## Gng5 Guanine nucleotide-binding protein G(I)/G(S)/G(O) subunit gamma-5 in Rattus norvegicus

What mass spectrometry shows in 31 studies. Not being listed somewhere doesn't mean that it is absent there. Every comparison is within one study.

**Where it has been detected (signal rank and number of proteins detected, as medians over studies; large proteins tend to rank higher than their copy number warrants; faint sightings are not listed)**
- bone marrow mesenchymal stromal cells — no. 760 of 7300 (1 study)
- INS-1 cells — no. 1400 of 4600 (1 study)
- neocortex — no. 1300 of 3300 (1 study)
- hippocampus — no. 1700 of 5000 (6 studies, 840 to 2800)
- cerebral cortex — no. 1600 of 3900 (1 study)
- spinal cord — no. 1700 of 4600 (2 studies, 1100 to 2300)
- heart — no. 1700 of 4100 (6 studies, 1000 to 3400)
- lateral septum — no. 1700 of 3800 (1 study)
- liver — no. 1800 of 3700 (2 studies, 1600 to 2000)
- oligodendrocyte precursor cells — no. 1700 of 3400 (1 study)
- NR8383 cells — no. 2300 of 6000 (1 study)
- brain — no. 2400 of 3900 (1 study)
- medial prefrontal cortex — no. 2600 of 4500 (1 study)
- trigeminal ganglion — no. 3100 of 4800 (1 study)
- INS-1E cells — no. 4600 of 10000 (1 study)
- atrial cardiomyocytes — no. 3000 of 4400 (1 study)
- neurointermediate lobe of pituitary — no. 4100 of 7800 (1 study)

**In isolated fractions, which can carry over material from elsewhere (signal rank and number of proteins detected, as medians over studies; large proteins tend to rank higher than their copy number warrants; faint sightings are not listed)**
- BxPC-3 cells, extracellular vesicles (Homo sapiens with Rattus norvegicus) — no. 160 of 960 (1 study)

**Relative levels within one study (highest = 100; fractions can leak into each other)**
- tumor cell spheroids 100, angiotumoroids 46

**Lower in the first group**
- angiotumoroid (tumor cells plus microvascular fragments) vs tumor cell spheroid, in angiotumoroids of primary rat breast tumor cells co-cultured with adipose-derived microvascular fragments in low-attachment culture vs spheroids of primary rat breast tumor cells grown in low-attachment culture: 2× (n=4)
- bronchopulmonary dysplasia model with vehicle vs sham, in lungs of neonatal rats: quantified only in Sham (n=6)

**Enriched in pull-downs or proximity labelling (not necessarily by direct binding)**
- UV crosslinking vs no UV, after pacSph labelling, in streptavidin pull-downs of pacSph-labelled sphingolipid-protein complexes from Sgpl1-knockout rat Ins1E cells: 3.1× (n=4, technical repeats)